## BP0325, Membrane protein in Bordetella pertussis [Q7W040]

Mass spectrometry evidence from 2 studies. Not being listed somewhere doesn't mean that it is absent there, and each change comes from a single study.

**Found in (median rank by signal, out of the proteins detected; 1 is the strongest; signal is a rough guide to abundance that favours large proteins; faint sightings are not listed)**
cultured cells: #1300 of 2300 (1 study)

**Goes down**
hfq deletion vs wild type, both in iron-replete medium — Bordetella pertussis Tohama I cultured in Steiner-Scholte medium — quantified only in WT iron-replete (n=4)
iron-depleted vs iron-replete medium, wild type — Bordetella pertussis Tohama I cultured in Steiner-Scholte medium — quantified only in WT iron-replete (n=4)